Title: C11orf96 (Uncharacterized protein C11orf96) in Homo sapiens

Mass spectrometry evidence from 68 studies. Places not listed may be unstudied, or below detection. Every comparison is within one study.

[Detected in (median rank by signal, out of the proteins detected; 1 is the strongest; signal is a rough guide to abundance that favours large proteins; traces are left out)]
articular chondrocytes  no. 1100 of 7200 (1 study)
SH-SY5Y cells  no. 1300 of 7100 (11 studies, middle half 1200 to 1800)
ovary  no. 910 of 2300 (1 study)
femoral artery  no. 1300 of 3600 (1 study)
cartilage chondrocytes  no. 1200 of 3100 (1 study)
carotid atherosclerotic plaque  no. 1700 of 4400 (1 study)
occipital artery  no. 1700 of 4200 (1 study)
granulosa cells  no. 2100 of 5700 (1 study)
BE(2)-C cells  no. 2400 of 7400 (1 study)
prostate  no. 1600 of 2500 (1 study)
temporal artery  no. 2000 of 4200 (1 study)
neuroblastoma cells  no. 2000 of 3800 (1 study)
adrenal gland  no. 3000 of 6900 (2 studies, 2000 to 3900)
SK-N-BE(2) cells  no. 2800 of 6000 (1 study)
K029A cells  no. 3000 of 6600 (1 study)
LPS141 cells  no. 3000 of 6600 (1 study)
CHME3 cells  no. 2400 of 3800 (1 study)
NT2-D1 cells  no. 2800 of 5000 (1 study)
SK-N-BE(2)-C cells  no. 2800 of 4700 (1 study)
SK-N-SH cells (Homo sapiens with Severe acute respiratory syndrome coronavirus 2)  no. 2800 of 4600 (1 study)
NB1 cells  no. 3900 of 8300 (2 studies, 2300 to 5600)
pancreatic neuroendocrine neoplasm  no. 3800 of 7000 (1 study)
thoracic aorta  no. 3800 of 6800 (1 study)
left atrium  no. 3400 of 5300 (1 study)
colorectal tumor  no. 4800 of 10000 (1 study)
interventricular septum  no. 3600 of 5400 (1 study)
left ventricle  no. 4000 of 6700 (2 studies, 3200 to 4700)
bone marrow mesenchymal stromal cells  no. 3800 of 5800 (1 study)
lung  no. 3800 of 5800 (3 studies, 1500 to 5100)
HEK293 cells  no. 4800 of 8900 (2 studies, 3600 to 6000)
pancreatic tumor  no. 4500 of 7600 (1 study)
synovial membrane  no. 4400 of 7000 (1 study)
JJN-3 cells  no. 5100 of 8400 (1 study)
22Rv1 cells  no. 5000 of 7300 (1 study)
mesenchymal stem cells  no. 5200 of 7500 (1 study)

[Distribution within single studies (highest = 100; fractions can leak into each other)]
G-361 cells 100, SK-MEL-1 cells 15, SH-4 cells 2, A375 cells 2, down to SK-MEL-3 cells 1
LPS141 cells 100

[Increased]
embryoid bodies differentiated from human hi12 iPSCs vs human hi12 induced pluripotent stem cells | embryoid bodies vs iPSCs | 9.6x (n=3)
human HEK293 Flp-In T-REx cells with tetracycline-induced KRAS-APEX2 fusion | KRAS G12D vs wild-type KRAS expression | 3.1x (n=3)
human HEK293 Flp-In T-REx cells with tetracycline-induced KRAS-APEX2 fusion | KRAS G13D vs wild-type KRAS expression | 3.9x (n=3)
human HEK cells with inducible His-tagged SPG7 | doxycycline-induced SPG7 E409Q vs uninduced (DMSO) | 1.5x (n=5)
human HT-1080 fibrosarcoma cells | elesclomol with CuCl2 vs vehicle (DMSO) | 6.2x (n=3)
human HT-1080 fibrosarcoma cells | RSL3 vs vehicle (DMSO) | 1.6x (n=3)
human imBMEP-A immortalized bone marrow erythroid progenitor cells | day 7 vs day 0 of differentiation | 90x (n=8)
human K029A melanoma cells | pitavastatin (24 h) vs DMSO, in BRAF-inhibitor resistant cells | 2.3x (n=3)
formalin-fixed paraffin-embedded liver tissue from patients with hepatocellular carcinoma | lymphocyte-rich hepatocellular carcinoma vs adjacent normal tissue | 1.6x (n=13)
human MM.1S multiple myeloma cells | palbociclib (24 h) vs DMSO | 1.4x (n=2)
human MM.1S multiple myeloma cells | YKL-06-102 (24 h) vs DMSO | 1.3x (n=2)
human NB1 neuroblastoma cells | ALKAL2 with lorlatinib vs ALKAL2 alone, 24 h | 1.7x (n=2)
human ReNcell neural stem cells differentiated into neurons | day 3 vs day 0 of neuronal induction, 2D culture | 2x (n=2)
human ReNcell neural stem cells differentiated into neurons | day 8 vs day 0 of neuronal induction, 2D culture | 6.8x (n=2)
human ReNcell neural stem cells differentiated into neurons | day 18 vs day 0 of neuronal induction, 2D culture | 11x (n=2)
human ReNcell neural stem cells differentiated into neurons | day 3 vs day 0 of neuronal induction, 3D culture | 2.7x (n=2); this study has 2 more such comparisons
human SH-SY5Y neuroblastoma cells | retinoic acid (7 days) vs vehicle | 2.1x (n=3)
formalin-fixed paraffin-embedded soft tissue sarcoma tumours from patients | leiomyosarcoma vs undifferentiated pleomorphic sarcoma | 4.8x (n=10)

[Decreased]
human HEK293 cells | MFN2-FLAG re-expression vs MFN2 knockout | 1.6x (n=5)
human HEK293T cells | MLN4924 vs DMSO in complete medium | 2.3x (n=4)
human HEK293T cells | MLN4924 vs DMSO in cysteine-free medium | 2.5x (n=4)
day-12 induced neurons derived from human H9 embryonic stem cells | FAM134A/B/C, TEX264 and CCPG1 quintuple knockout vs wild type | 1.4x (n=3)
human induced pluripotent stem cells 201B7 vs human dermal fibroblasts HDF1388 in culture | iPSC 201B7 vs parental dermal fibroblasts | quantified only in Fibroblasts (n=3)
infrarenal abdominal aorta tissue from human adults | aneurysm tissue without thrombus vs control aorta | quantified only in Control aorta (n=5)
human K029A melanoma cells | chronic BRAF-inhibitor resistant vs parental, both DMSO-treated | 36x (n=3)
human K029A melanoma cells | pitavastatin plus GGPP vs pitavastatin alone, in BRAF-inhibitor resistant cells | 2x (n=3)
early-stage non-small cell lung cancer tumours | squamous cell carcinoma vs adenocarcinoma | 1.4x (n=32)
early-stage non-small cell lung cancer tumours | large cell carcinoma vs adenocarcinoma | 1.4x (n=22)
early-stage non-small cell lung cancer tumours | large cell neuroendocrine carcinoma vs adenocarcinoma | 1.4x (n=10)
human MCF7 breast cancer cells | long-term estrogen-deprived (LTED) vs parental, both serum-starved and unstimulated | quantified only in parental 0 min (n=3)
primary human hepatocytes in culture | interleukin-6 plus diclofenac vs interleukin-6 alone (6 h) | 2.1x (n=3)
in vitro differentiated human SGBS adipocytes | 10 µM TBBPS vs DMSO (8 days) | 2x (n=4)
in vitro differentiated human SGBS adipocytes | 10 µM TCBPS vs DMSO (8 days) | 1.9x (n=4)
human SH-SY5Y neuroblastoma cells | heterozygous USP7 knockout vs wild type, undifferentiated | 2.3x (n=3)
human SH-SY5Y neuroblastoma cells | differentiated vs undifferentiated, wild type | 5.1x (n=3)
human SH-SY5Y neuroblastoma cells | retinoic acid in 3% FBS for 6 days vs undifferentiated | 2x (n=3)
human SH-SY5Y neuroblastoma cells | retinoic acid then retinoic acid plus TPA in 3% FBS for 6 days vs undifferentiated | 2x (n=3)
human UM-Chor1 chordoma cells expressing Cas9 | TBXT-inhibiting DARPin D4 vs control DARPin E3_5, both with non-targeting sgRNA | 3.1x (n=3)
human UM-Chor1 chordoma cells expressing Cas9 | TBXT-inhibiting DARPin D4 vs control DARPin E3_5, both with IGFBP3 knockout | quantified only in IGFBP3 KO (n=3)

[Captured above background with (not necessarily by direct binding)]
streptavidin pull-downs from human cells with doxycycline-induced NRAS Q61R expression after 14 days of senescence induction | 673A-Ald probe pull-down vs DMSO no-probe control | quantified only in 673A-Ald probe (n=4)
streptavidin pull-downs from human cells with doxycycline-induced NRAS Q61R expression after 14 days of senescence induction | 673A-MA probe pull-down vs DMSO no-probe control | quantified only in 673A-MA probe (n=4)

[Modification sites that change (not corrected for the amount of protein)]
S112 phosphorylation (Q7Z7L8): human cardiac myocytes (HCM) in culture | 10% serum (10 min) vs untreated | 1.9x higher (n=4)
S86 phosphorylation (Q7Z7L8): human SW-480 colorectal adenocarcinoma cells | LB-100 (4 µM, 12 h) vs untreated | 2.8x higher (n=4)
S93 phosphorylation (Q7Z7L8): human 59M ovarian cancer cells | CT45 siRNA vs control siRNA, carboplatin | 2.4x lower (n=4)
S96 phosphorylation (Q7Z7L8): human cardiac myocytes (HCM) in culture | 10% serum (10 min) vs untreated | 2.3x higher (n=4)